== Sus scrofa SEMA4B (Semaphorin 4B) ==

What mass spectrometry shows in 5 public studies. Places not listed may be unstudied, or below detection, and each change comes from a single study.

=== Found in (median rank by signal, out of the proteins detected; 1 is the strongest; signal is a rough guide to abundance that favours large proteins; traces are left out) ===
- anterior pituitary cells: no. 2400 of 6400 (1 study)
- stomach pylorus: no. 1800 of 3000 (1 study)
- granulosa cells: no. 2000 of 3100 (1 study)
- ileum: no. 2300 of 3300 (1 study)
- pancreas: no. 4700 of 6900 (1 study)
- pancreatic ductal organoids: no. 5600 of 8300 (1 study)